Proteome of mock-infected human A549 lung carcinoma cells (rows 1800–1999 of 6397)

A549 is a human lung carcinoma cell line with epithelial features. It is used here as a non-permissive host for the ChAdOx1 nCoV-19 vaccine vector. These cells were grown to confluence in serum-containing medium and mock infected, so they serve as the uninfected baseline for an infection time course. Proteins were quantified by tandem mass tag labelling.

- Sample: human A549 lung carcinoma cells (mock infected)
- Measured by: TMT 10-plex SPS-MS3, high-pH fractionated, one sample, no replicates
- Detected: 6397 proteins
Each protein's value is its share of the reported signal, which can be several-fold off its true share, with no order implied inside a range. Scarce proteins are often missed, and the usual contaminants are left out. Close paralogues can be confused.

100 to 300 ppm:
Gene name,Accession,Protein name
AATF,Q9NY61,Protein AATF
ACAA1,P09110,"3-ketoacyl-CoA thiolase, peroxisomal"
ACBD3,Q9H3P7,Golgi resident protein GCP60
AGK,Q53H12,"Acylglycerol kinase, mitochondrial"
AGL,P35573,Glycogen debranching enzyme
AKAP8,O43823,A-kinase anchor protein 8
AKAP8L,Q9ULX6,A-kinase anchor protein 8-like
ALDH16A1,Q8IZ83,Aldehyde dehydrogenase family 16 member A1
ALDOC,P09972,Fructose-bisphosphate aldolase C
ARF6,P62330,ADP-ribosylation factor 6
ARFGEF2,Q9Y6D5,Brefeldin A-inhibited guanine nucleotide-exchange protein 2
ARFIP1,P53367,Arfaptin-1
ARGLU1,Q9NWB6,Arginine and glutamate-rich protein 1
ARHGAP29,Q52LW3,Rho GTPase-activating protein 29
ARPC4,P59998,Actin-related protein 2/3 complex subunit 4
ASAH1,Q13510,Acid ceramidase
ASMTL,O95671,Probable bifunctional dTTP/UTP pyrophosphatase/methyltransferase protein
ATL2,Q8NHH9,Atlastin-2
ATP1B3,P54709,Sodium/potassium-transporting ATPase subunit beta-3
ATP6V0A1,Q93050,V-type proton ATPase 116 kDa subunit a 1
ATP6V1B2,P21281,"V-type proton ATPase subunit B, brain isoform"
BAX,Q07812,Apoptosis regulator BAX
BCAM,P50895,Basal cell adhesion molecule
BCAS2,O75934,Pre-mRNA-splicing factor SPF27
BTAF1,O14981,TATA-binding protein-associated factor 172
CA12,O43570,Carbonic anhydrase 12
CASP6,P55212,Caspase-6
CCDC22,O60826,Coiled-coil domain-containing protein 22
CCDC93,Q567U6,Coiled-coil domain-containing protein 93
CD151,P48509,CD151 antigen
CDKN2AIP,Q9NXV6,CDKN2A-interacting protein
CDV3,Q9UKY7,Protein CDV3 homolog
CEP55,Q53EZ4,Centrosomal protein of 55 kDa
CHMP2A,O43633,Charged multivesicular body protein 2a
CIAO1,O76071,Probable cytosolic iron-sulfur protein assembly protein CIAO1
CLPB,Q9H078,Mitochondrial disaggregase
CMBL,Q96DG6,Carboxymethylenebutenolidase homolog
CNN3,Q15417,Calponin-3
COPG2,Q9UBF2,Coatomer subunit gamma-2
CPPED1,Q9BRF8,Serine/threonine-protein phosphatase CPPED1
CRTAP,O75718,Cartilage-associated protein
DDX20,Q9UHI6,Probable ATP-dependent RNA helicase DDX20
DDX54,Q8TDD1,ATP-dependent RNA helicase DDX54
DHFR,P00374,Dihydrofolate reductase
DICER1,Q9UPY3,Endoribonuclease Dicer
DIP2B,Q9P265,Disco-interacting protein 2 homolog B
DNAJB11,Q9UBS4,DnaJ homolog subfamily B member 11
DNMBP,Q6XZF7,Dynamin-binding protein
DPF2,Q92785,Zinc finger protein ubi-d4
DPP9,Q86TI2,Dipeptidyl peptidase 9
DUS3L,Q96G46,tRNA-dihydrouridine(47) synthase [NAD(P)(+)]-like
ECI2,O75521,Enoyl-CoA delta isomerase 2
ECT2,Q9H8V3,Protein ECT2
EEF1E1,O43324,Eukaryotic translation elongation factor 1 epsilon-1
ELP3,Q9H9T3,Elongator complex protein 3
EMC3,Q9P0I2,ER membrane protein complex subunit 3
ENSA,O43768,Alpha-endosulfine
ERAL1,O75616,"GTPase Era, mitochondrial"
EXOC1,Q9NV70,Exocyst complex component 1
EXOSC7,Q15024,Exosome complex component RRP42
F11R,Q9Y624,Junctional adhesion molecule A
FAM114A1,Q8IWE2,Protein NOXP20
FAM114A2,Q9NRY5,Protein FAM114A2
FAM177A1,Q8N128,Protein FAM177A1
FBXO22,Q8NEZ5,F-box only protein 22
FMNL2,Q96PY5,Formin-like protein 2
FOCAD,Q5VW36,Focadhesin
GADD45GIP1,Q8TAE8,Large ribosomal subunit protein mL64
GGCT,O75223,Gamma-glutamylcyclotransferase
GHITM,Q9H3K2,Growth hormone-inducible transmembrane protein
GIPC1,O14908,PDZ domain-containing protein GIPC1
GMPPA,Q96IJ6,Mannose-1-phosphate guanylyltransferase regulatory subunit alpha
GNAI2,P04899,Guanine nucleotide-binding protein G(i) subunit alpha-2
GNL3L,Q9NVN8,Guanine nucleotide-binding protein-like 3-like protein
GNPNAT1,Q96EK6,Glucosamine 6-phosphate N-acetyltransferase
GOLGA1,Q92805,Golgin subfamily A member 1
GOLIM4,O00461,Golgi integral membrane protein 4
GPC1,P35052,Glypican-1
GPRC5A,Q8NFJ5,Retinoic acid-induced protein 3
GYS1,P13807,"Glycogen [starch] synthase, muscle"
HAGH,Q16775,"Hydroxyacylglutathione hydrolase, mitochondrial"
HERC2,O95714,E3 ubiquitin-protein ligase HERC2
HMCES,Q96FZ2,Abasic site processing protein HMCES
HNRNPLL,Q8WVV9,Heterogeneous nuclear ribonucleoprotein L-like
INTS6,Q9UL03,Integrator complex subunit 6
JPT1,Q9UK76,Jupiter microtubule associated homolog 1
KIN,O60870,DNA/RNA-binding protein KIN17
KPNA4,O00629,Importin subunit alpha-3
LEMD3,Q9Y2U8,Inner nuclear membrane protein Man1
LRRC40,Q9H9A6,Leucine-rich repeat-containing protein 40
LRSAM1,Q6UWE0,E3 ubiquitin-protein ligase LRSAM1
LTV1,Q96GA3,Protein LTV1 homolog
MAP2K4,P45985,Dual specificity mitogen-activated protein kinase kinase 4
MEMO1,Q9Y316,Protein MEMO1
MESD,Q14696,LRP chaperone MESD
MINPP1,Q9UNW1,Multiple inositol polyphosphate phosphatase 1
MMUT,P22033,"Methylmalonyl-CoA mutase, mitochondrial"
MPDU1,O75352,Mannose-P-dolichol utilization defect 1 protein
MRPL19,P49406,Large ribosomal subunit protein bL19m
MRPL47,Q9HD33,Large ribosomal subunit protein uL29m
MRPS34,P82930,Small ribosomal subunit protein mS34
MRPS35,P82673,Small ribosomal subunit protein mS35
MRTFB,Q9ULH7,Myocardin-related transcription factor B
MT-CO2,P00403,Cytochrome c oxidase subunit 2
MYDGF,Q969H8,Myeloid-derived growth factor
NCOR1,O75376,Nuclear receptor corepressor 1
NDUFA4,O00483,Cytochrome c oxidase subunit NDUFA4
NDUFAF2,Q8N183,NADH dehydrogenase [ubiquinone] 1 alpha subcomplex assembly factor 2
NELFB,Q8WX92,Negative elongation factor B
NOB1,Q9ULX3,RNA-binding protein NOB1
NSD2,O96028,Histone-lysine N-methyltransferase NSD2
NTPCR,Q9BSD7,Cancer-related nucleoside-triphosphatase
NUBP1,P53384,Cytosolic Fe-S cluster assembly factor NUBP1
NUMB,P49757,Protein numb homolog
NUP50,Q9UKX7,Nuclear pore complex protein Nup50
OCRL,Q01968,Inositol polyphosphate 5-phosphatase OCRL
OS9,Q13438,Protein OS-9
OSBPL8,Q9BZF1,Oxysterol-binding protein-related protein 8
OSGEP,Q9NPF4,tRNA N6-adenosine threonylcarbamoyltransferase
PDCD10,Q9BUL8,Programmed cell death protein 10
PDE12,Q6L8Q7,"2',5'-phosphodiesterase 12"
PDZD8,Q8NEN9,PDZ domain-containing protein 8
PEA15,Q15121,Astrocytic phosphoprotein PEA-15
PGAM5,Q96HS1,"Serine/threonine-protein phosphatase PGAM5, mitochondrial"
PGP,A6NDG6,Glycerol-3-phosphate phosphatase
PHKB,Q93100,Phosphorylase b kinase regulatory subunit beta
PI4K2A,Q9BTU6,Phosphatidylinositol 4-kinase type 2-alpha
PIN4,Q9Y237,Peptidyl-prolyl cis-trans isomerase NIMA-interacting 4
PLK1,P53350,Serine/threonine-protein kinase PLK1
PLOD1,Q02809,"Procollagen-lysine,2-oxoglutarate 5-dioxygenase 1"
PM20D2,Q8IYS1,Xaa-Arg dipeptidase
POLR3A,O14802,DNA-directed RNA polymerase III subunit RPC1
PPIP5K2,O43314,Inositol hexakisphosphate and diphosphoinositol-pentakisphosphate kinase 2
PPM1A,P35813,Protein phosphatase 1A
PPP2R5E,Q16537,Serine/threonine-protein phosphatase 2A 56 kDa regulatory subunit epsilon isoform
PPP6C,O00743,Serine/threonine-protein phosphatase 6 catalytic subunit
PRKAA1,Q13131,5'-AMP-activated protein kinase catalytic subunit alpha-1
PRKAR1A,P10644,cAMP-dependent protein kinase type I-alpha regulatory subunit
PSMB1,P20618,Proteasome subunit beta type-1
PSMB3,P49720,Proteasome subunit beta type-3
PSMB4,P28070,Proteasome subunit beta type-4
PSMG2,Q969U7,Proteasome assembly chaperone 2
PURA,Q00577,Transcriptional activator protein Pur-alpha
PUS1,Q9Y606,Pseudouridylate synthase 1 homolog
QRICH1,Q2TAL8,Transcriptional regulator QRICH1
RAB11FIP1,Q6WKZ4,Rab11 family-interacting protein 1
RAB1B,Q9H0U4,Ras-related protein Rab-1B
RAB21,Q9UL25,Ras-related protein Rab-21
RAB32,Q13637,Ras-related protein Rab-32
RAD23A,P54725,UV excision repair protein RAD23 homolog A
RANBP3,Q9H6Z4,Ran-binding protein 3
RHEB,Q15382,GTP-binding protein Rheb
RHOF,Q9HBH0,Rho-related GTP-binding protein RhoF
RHPN2,Q8IUC4,Rhophilin-2
RIOK2,Q9BVS4,Serine/threonine-protein kinase RIO2
RPL37A,P61513,Large ribosomal subunit protein eL43
RPRD1B,Q9NQG5,Regulation of nuclear pre-mRNA domain-containing protein 1B
RRP8,O43159,Ribosomal RNA-processing protein 8
S100A13,Q99584,Protein S100-A13
SAAL1,Q96ER3,Protein SAAL1
SCYL1,Q96KG9,N-terminal kinase-like protein
SH3GLB1,Q9Y371,Endophilin-B1
SHMT1,P34896,"Serine hydroxymethyltransferase, cytosolic"
SLC25A1,P53007,"Tricarboxylate transport protein, mitochondrial"
SLC27A2,O14975,Long-chain fatty acid transport protein 2
SLC27A4,Q6P1M0,Long-chain fatty acid transport protein 4
SMARCAD1,Q9H4L7,SWI/SNF-related matrix-associated actin-dependent regulator of chromatin subfamily A containing DEAD/H box 1
SMC5,Q8IY18,Structural maintenance of chromosomes protein 5
SMG8,Q8ND04,Nonsense-mediated mRNA decay factor SMG8
SNAP29,O95721,Synaptosomal-associated protein 29
SNRNP40,Q96DI7,U5 small nuclear ribonucleoprotein 40 kDa protein
SNRPE,P62304,Small nuclear ribonucleoprotein E
SPAG7,O75391,Sperm-associated antigen 7
SRFBP1,Q8NEF9,Serum response factor-binding protein 1
SRSF7,Q16629,Serine/arginine-rich splicing factor 7
SRXN1,Q9BYN0,Sulfiredoxin-1
STUB1,Q9UNE7,E3 ubiquitin-protein ligase CHIP
SUCLG1,P53597,"Succinate--CoA ligase [ADP/GDP-forming] subunit alpha, mitochondrial"
SUGP1,Q8IWZ8,SURP and G-patch domain-containing protein 1
SURF6,O75683,Surfeit locus protein 6
TASOR,Q9UK61,Protein TASOR
TBL1XR1,Q9BZK7,F-box-like/WD repeat-containing protein TBL1XR1
TDRD7,Q8NHU6,Tudor domain-containing protein 7
TECR,Q9NZ01,Very-long-chain enoyl-CoA reductase
TERF2,Q15554,Telomeric repeat-binding factor 2
TEX10,Q9NXF1,Testis-expressed protein 10
THUMPD3,Q9BV44,tRNA (guanine(6)-N(2))-methyltransferase THUMP3
TIMM10,P62072,Mitochondrial import inner membrane translocase subunit Tim10
TOMM34,Q15785,Mitochondrial import receptor subunit TOM34
TRAF2,Q12933,TNF receptor-associated factor 2
TSFM,P43897,"Elongation factor Ts, mitochondrial"
TYMS,P04818,Thymidylate synthase
U2AF1,Q01081,Splicing factor U2AF 35 kDa subunit
UBLCP1,Q8WVY7,Ubiquitin-like domain-containing CTD phosphatase 1
UTP15,Q8TED0,U3 small nucleolar RNA-associated protein 15 homolog
WDR43,Q15061,WD repeat-containing protein 43
WDR5,P61964,WD repeat-containing protein 5
XAB2,Q9HCS7,Pre-mRNA-splicing factor SYF1
ZC3H4,Q9UPT8,Zinc finger CCCH domain-containing protein 4
ZWILCH,Q9H900,Protein zwilch homolog